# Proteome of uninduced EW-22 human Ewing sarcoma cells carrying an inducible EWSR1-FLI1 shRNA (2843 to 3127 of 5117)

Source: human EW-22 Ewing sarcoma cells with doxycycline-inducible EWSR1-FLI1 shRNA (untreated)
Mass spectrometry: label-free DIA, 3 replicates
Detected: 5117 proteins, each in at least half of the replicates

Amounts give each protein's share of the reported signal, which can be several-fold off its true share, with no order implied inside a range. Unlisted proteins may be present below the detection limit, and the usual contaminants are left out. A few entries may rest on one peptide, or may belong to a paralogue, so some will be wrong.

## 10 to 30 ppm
ABI1 – Abl interactor 1
ACAD8 – Isobutyryl-CoA dehydrogenase, mitochondrial
ACOT13 – Acyl-coenzyme A thioesterase 13
ADAMTS4 – A disintegrin and metalloproteinase with thrombospondin motifs 4
AGAP3 – Arf-GAP with GTPase, ANK repeat and PH domain-containing protein 3
AGO2 – Protein argonaute-2
ALDH1B1 – Aldehyde dehydrogenase X, mitochondrial
ALDH6A1 – Methylmalonate-semialdehyde/malonate-semialdehyde dehydrogenase [acylating], mitochondrial
ALG1 – Chitobiosyldiphosphodolichol beta-mannosyltransferase
ANKRD17 – Ankyrin repeat domain-containing protein 17
ANXA4 – Annexin A4
APOO – MICOS complex subunit MIC26
ARHGAP18 – Rho GTPase-activating protein 18
ARID1B – AT-rich interactive domain-containing protein 1B
ARL6IP1 – ADP-ribosylation factor-like protein 6-interacting protein 1
ARPP19 – cAMP-regulated phosphoprotein 19
ATAD1 – Outer mitochondrial transmembrane helix translocase
ATG4B – Cysteine protease ATG4B
ATL2 – Atlastin-2
ATP2C1 – Calcium-transporting ATPase type 2C member 1
BABAM1 – BRISC and BRCA1-A complex member 1
BACC1 – BPTF-associated chromatin complex component 1
BCKDHA – 2-oxoisovalerate dehydrogenase subunit alpha, mitochondrial
BRAT1 – Integrator complex assembly factor BRAT1
BUD31 – Protein BUD31 homolog
C11orf54 – Ester hydrolase C11orf54
C11orf98 – Uncharacterized protein C11orf98
C8orf82 – UPF0598 protein C8orf82
CASC3 – Protein CASC3
CC2D1B – Coiled-coil and C2 domain-containing protein 1B
CCDC43 – Coiled-coil domain-containing protein 43
CCND1 – G1/S-specific cyclin-D1
CDIPT – CDP-diacylglycerol--inositol 3-phosphatidyltransferase
CEP250 – Centrosome-associated protein CEP250
CEP350 – Centrosome-associated protein 350
CHAF1B – Chromatin assembly factor 1 subunit B
CHD8 – Chromodomain-helicase-DNA-binding protein 8
CHMP2A – Charged multivesicular body protein 2a
CHPF – Chondroitin sulfate synthase 2
CLGN – Calmegin
CMAS – N-acylneuraminate cytidylyltransferase
CNBP – CCHC-type zinc finger nucleic acid binding protein
CNOT10 – CCR4-NOT transcription complex subunit 10
COG8 – Conserved oligomeric Golgi complex subunit 8
COPS7B – COP9 signalosome complex subunit 7b
CORO7 – Coronin-7
COX7A2 – Cytochrome c oxidase subunit 7A2, mitochondrial
CREBRF – CREB3 regulatory factor
CRYBG1 – Beta/gamma crystallin domain-containing protein 1
CTNNA2 – Catenin alpha-2
CTTNBP2NL – CTTNBP2 N-terminal-like protein
CUX1 – Homeobox protein cut-like 1
CZIB – CXXC motif containing zinc binding protein
DAAM1 – Disheveled-associated activator of morphogenesis 1
DCAF13 – DDB1- and CUL4-associated factor 13
DCK – Deoxycytidine kinase
DCLK1 – Serine/threonine-protein kinase DCLK1
DCTN3 – Dynactin subunit 3
DDR2 – Discoidin domain-containing receptor 2
DDT – D-dopachrome decarboxylase
DDX52 – Probable ATP-dependent RNA helicase DDX52
DENND2A – DENN domain-containing protein 2A
DICER1 – Endoribonuclease Dicer
DNAH9 – Dynein axonemal heavy chain 9
DPAGT1 – UDP-N-acetylglucosamine--dolichyl-phosphate N-acetylglucosaminephosphotransferase
DRG2 – Developmentally-regulated GTP-binding protein 2
DTD1 – D-aminoacyl-tRNA deacylase 1
EBP – 3-beta-hydroxysteroid-Delta(8),Delta(7)-isomerase
EIF3C – Eukaryotic translation initiation factor 3 subunit C
ELOA – Elongin-A
EMC3 – ER membrane protein complex subunit 3
EPM2AIP1 – EPM2A-interacting protein 1
ERG28 – Ergosterol biosynthetic protein 28 homolog
ERO1A – ERO1-like protein alpha
EXOC5 – Exocyst complex component 5
EXOSC1 – Exosome complex component CSL4
EYA3 – Protein phosphatase EYA3
FADS1 – Acyl-CoA (8-3)-desaturase
FAM162A – Protein FAM162A
FAM171A2 – Protein FAM171A2
FARP1 – FERM, ARHGEF and pleckstrin domain-containing protein 1
GAK – Cyclin-G-associated kinase
GALK1 – Galactokinase
GBP5 – Guanylate-binding protein 5
GCC2 – GRIP and coiled-coil domain-containing protein 2
GET4 – Golgi to ER traffic protein 4 homolog
GLMN – Glomulin
GLYR1 – Cytokine-like nuclear factor N-PAC
GMPPA – Mannose-1-phosphate guanylyltransferase regulatory subunit alpha
GNL3L – Guanine nucleotide-binding protein-like 3-like protein
GNPAT – Dihydroxyacetone phosphate acyltransferase
GRPEL1 – GrpE protein homolog 1, mitochondrial
GSDMA – Gasdermin-A
GSTK1 – Glutathione S-transferase kappa 1
GSTT1 – Glutathione S-transferase theta-1
GTF3C1 – General transcription factor 3C polypeptide 1
GTSE1 – G2 and S phase-expressed protein 1
H1-0 – Histone H1.0
H1-4 – Histone H1.4
HDAC6 – Protein deacetylase HDAC6
HEATR3 – HEAT repeat-containing protein 3
HIKESHI – Protein Hikeshi
HIP1 – Huntingtin-interacting protein 1
HNMT – Histamine N-methyltransferase
HOMER3 – Homer protein homolog 3
IBA57 – Iron-sulfur cluster assembly factor IBA57, mitochondrial
IGBP1 – Immunoglobulin-binding protein 1
IGFBP2 – Insulin-like growth factor-binding protein 2
INA – Alpha-internexin
INTS9 – Integrator complex subunit 9
IPO11 – Importin-11
ITGB5 – Integrin beta-5
ITPK1 – Inositol-tetrakisphosphate 1-kinase
JAK1 – Tyrosine-protein kinase JAK1
KIF2C – Kinesin-like protein KIF2C
KMT2A – Histone-lysine N-methyltransferase 2A
KRT7 – Keratin, type II cytoskeletal 7
LAMTOR1 – Ragulator complex protein LAMTOR1
LARS2 – Leucine--tRNA ligase, mitochondrial
LCMT1 – Leucine carboxyl methyltransferase 1
LSG1 – Large subunit GTPase 1 homolog
LTN1 – E3 ubiquitin-protein ligase listerin
LYRM7 – Complex III assembly factor LYRM7
MAN1B1 – Endoplasmic reticulum mannosyl-oligosaccharide 1,2-alpha-mannosidase
MAP3K21 – Mitogen-activated protein kinase kinase kinase 21
MCM3AP – Germinal-center associated nuclear protein
MDK – Midkine
MECP2 – Methyl-CpG-binding protein 2
MED23 – Mediator of RNA polymerase II transcription subunit 23
METTL16 – RNA N(6)-adenosine-methyltransferase METTL16
MOB4 – MOB-like protein phocein
MORC2 – ATPase MORC2
MPP1 – 55 kDa erythrocyte membrane protein
MPRIP – Myosin phosphatase Rho-interacting protein
MPZL1 – Myelin protein zero-like protein 1
MRM3 – rRNA methyltransferase 3, mitochondrial
MRPL20 – Large ribosomal subunit protein bL20m
MRPL22 – Large ribosomal subunit protein uL22m
MRPL43 – Large ribosomal subunit protein mL43
MRPL47 – Large ribosomal subunit protein uL29m
MRPS10 – Small ribosomal subunit protein uS10m
MRPS14 – Small ribosomal subunit protein uS14m
MRPS17 – Small ribosomal subunit protein uS17m
MRPS28 – Small ribosomal subunit protein bS1m
MRPS30 – Large ribosomal subunit protein mL65
MRPS31 – Small ribosomal subunit protein mS31
MTHFD2 – Bifunctional methylenetetrahydrofolate dehydrogenase/cyclohydrolase, mitochondrial
MXRA8 – Matrix remodeling-associated protein 8
MYADM – Myeloid-associated differentiation marker
MYO5A – Unconventional myosin-Va
NCAPD3 – Condensin-2 complex subunit D3
NCBP2 – Nuclear cap-binding protein subunit 2
NCK1 – SH2/SH3 adapter protein NCK1
NCS1 – Neuronal calcium sensor 1
NDUFA7 – NADH dehydrogenase [ubiquinone] 1 alpha subcomplex subunit 7
NDUFA8 – NADH dehydrogenase [ubiquinone] 1 alpha subcomplex subunit 8
NDUFAB1 – Acyl carrier protein, mitochondrial
NDUFB9 – NADH dehydrogenase [ubiquinone] 1 beta subcomplex subunit 9
NDUFS7 – NADH dehydrogenase [ubiquinone] iron-sulfur protein 7, mitochondrial
NIBAN1 – Protein Niban 1
NIPSNAP3A – Protein NipSnap homolog 3A
NMD3 – 60S ribosomal export protein NMD3
NME3 – Nucleoside diphosphate kinase 3
NOC4L – Nucleolar complex protein 4 homolog
NOP10 – H/ACA ribonucleoprotein complex subunit 3
NPC2 – NPC intracellular cholesterol transporter 2
NPM3 – Nucleoplasmin-3
NQO2 – Ribosyldihydronicotinamide dehydrogenase [quinone]
NT5DC2 – 5'-nucleotidase domain-containing protein 2
NUBP1 – Cytosolic Fe-S cluster assembly factor NUBP1
NUDT3 – Diphosphoinositol polyphosphate phosphohydrolase 1
NUP35 – Nucleoporin NUP35
OGFOD1 – Prolyl 3-hydroxylase OGFOD1
PAXBP1 – PAX3- and PAX7-binding protein 1
PBX2 – Pre-B-cell leukemia transcription factor 2
PCCA – Propionyl-CoA carboxylase alpha chain, mitochondrial
PDCL3 – Phosducin-like protein 3
PDK4 – [Pyruvate dehydrogenase (acetyl-transferring)] kinase isozyme 4, mitochondrial
PDP1 – [Pyruvate dehydrogenase [acetyl-transferring]]-phosphatase 1, mitochondrial
PEX5 – Peroxisomal targeting signal 1 receptor
PFDN2 – Prefoldin subunit 2
PFDN5 – Prefoldin subunit 5
PHF5A – PHD finger-like domain-containing protein 5A
PKN1 – Serine/threonine-protein kinase N1
PLBD2 – Putative phospholipase B-like 2
POLD3 – DNA polymerase delta subunit 3
POLR1G – DNA-directed RNA polymerase I subunit RPA34
POLR3B – DNA-directed RNA polymerase III subunit RPC2
POLR3D – DNA-directed RNA polymerase III subunit RPC4
PPOX – Protoporphyrinogen oxidase
PPP2R5E – Serine/threonine-protein phosphatase 2A 56 kDa regulatory subunit epsilon isoform
PPP4R3A – Serine/threonine-protein phosphatase 4 regulatory subunit 3A
PRIM1 – DNA primase small subunit
PRKACA – cAMP-dependent protein kinase catalytic subunit alpha
PRKACB – cAMP-dependent protein kinase catalytic subunit beta
PRNP – Major prion protein
PSMG2 – Proteasome assembly chaperone 2
PTGIS – Prostacyclin synthase
PTPN23 – Tyrosine-protein phosphatase non-receptor type 23
PTPRS – Receptor-type tyrosine-protein phosphatase S
PTRH2 – Peptidyl-tRNA hydrolase 2, mitochondrial
PYCR1 – Pyrroline-5-carboxylate reductase 1, mitochondrial
PYCR2 – Pyrroline-5-carboxylate reductase 2
PYGM – Glycogen phosphorylase, muscle form
RAB34 – Ras-related protein Rab-34
RAB43 – Ras-related protein Rab-43
RACGAP1 – Rac GTPase-activating protein 1
RAP1B – Ras-related protein Rap-1b
RAP2B – Ras-related protein Rap-2b
RARS2 – Probable arginine--tRNA ligase, mitochondrial
RB1 – Retinoblastoma-associated protein
RBBP6 – E3 ubiquitin-protein ligase RBBP6
RBM42 – RNA-binding protein 42
RBM5 – RNA-binding protein 5
RFC5 – Replication factor C subunit 5
RHOG – Rho-related GTP-binding protein RhoG
RPE65 – Retinoid isomerohydrolase
RRAGC – Ras-related GTP-binding protein C
SAMHD1 – Deoxynucleoside triphosphate triphosphohydrolase SAMHD1
SCAF11 – Protein SCAF11
SCAF8 – SR-related and CTD-associated factor 8
SDC2 – Syndecan-2
SEC62 – Translocation protein SEC62
SERPINA5 – Plasma serine protease inhibitor
SERPINE1 – Plasminogen activator inhibitor 1
SETD3 – Actin-histidine N-methyltransferase
SHOC2 – Leucine-rich repeat protein SHOC-2
SLC25A12 – Electrogenic aspartate/glutamate antiporter SLC25A12, mitochondrial
SLC38A2 – Sodium-coupled neutral amino acid symporter 2
SLC4A1AP – Kanadaptin
SMAP2 – Stromal membrane-associated protein 2
SMG8 – Nonsense-mediated mRNA decay factor SMG8
SMN1 – Survival motor neuron protein
SPAG7 – Sperm-associated antigen 7
SPATS2 – Spermatogenesis-associated serine-rich protein 2
SPCS1 – Signal peptidase complex subunit 1
SPIN1 – Spindlin-1
SQLE – Squalene monooxygenase
SRC – Proto-oncogene tyrosine-protein kinase Src
SRP19 – Signal recognition particle 19 kDa protein
STAM – Signal transducing adapter molecule 1
STK24 – Serine/threonine-protein kinase 24
STRN – Striatin
STX16 – Syntaxin-16
STX6 – Syntaxin-6
STX8 – Syntaxin-8
SYNGR1 – Synaptogyrin-1
SYNJ2BP – Synaptojanin-2-binding protein
TACO1 – Translational activator of cytochrome c oxidase 1
TBC1D22A – TBC1 domain family member 22A
TBC1D24 – TBC1 domain family member 24
TELO2 – Telomere length regulation protein TEL2 homolog
TERF2IP – Telomeric repeat-binding factor 2-interacting protein 1
THOC3 – THO complex subunit 3
THOC5 – THO complex subunit 5
THYN1 – Thymocyte nuclear protein 1
TMEM126A – Transmembrane protein 126A
TMEM70 – Transmembrane protein 70, mitochondrial
TMX2 – Thioredoxin-related transmembrane protein 2
TNRC6B – Trinucleotide repeat-containing gene 6B protein
TRIM22 – E3 ubiquitin-protein ligase TRIM22
TRIM29 – Tripartite motif-containing protein 29
TRMT1 – tRNA (guanine(26)-N(2))-dimethyltransferase
TSC2 – Tuberin
TSPAN5 – Tetraspanin-5
TST – Thiosulfate sulfurtransferase
TTC1 – Tetratricopeptide repeat protein 1
TUBGCP2 – Gamma-tubulin complex component 2
UBE2D3 – Ubiquitin-conjugating enzyme E2 D3
UBE2S – Ubiquitin-conjugating enzyme E2 S
UBQLN1 – Ubiquilin-1
UIMC1 – BRCA1-A complex subunit RAP80
UPF2 – Regulator of nonsense transcripts 2
USP34 – Ubiquitin carboxyl-terminal hydrolase 34
UTP3 – Something about silencing protein 10
VIL1 – Villin-1
VPS18 – Vacuolar protein sorting-associated protein 18 homolog
VPS39 – Vam6/Vps39-like protein
WARS2 – Tryptophan--tRNA ligase, mitochondrial
WDR33 – pre-mRNA 3' end processing protein WDR33
XRCC4 – DNA repair protein XRCC4
YTHDC2 – 3'-5' RNA helicase YTHDC2
ZBTB11 – Zinc finger and BTB domain-containing protein 11
ZC3H7A – Zinc finger CCCH domain-containing protein 7A
ZPR1 – Zinc finger protein ZPR1